## 7-Hydroxycholesterol

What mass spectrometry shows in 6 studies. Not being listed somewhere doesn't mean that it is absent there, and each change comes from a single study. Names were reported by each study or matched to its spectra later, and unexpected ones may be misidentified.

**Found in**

• liver (Homo sapiens); 1 study
• fallopian tube epithelial cells (Homo sapiens); 1 study
• ovarian cancer cells (Homo sapiens); 1 study
• lung (Mus musculus); 1 study
• feces (Mus musculus); 1 study
• hippocampus (Rattus norvegicus); 1 study
• blood plasma (Rattus norvegicus); 1 study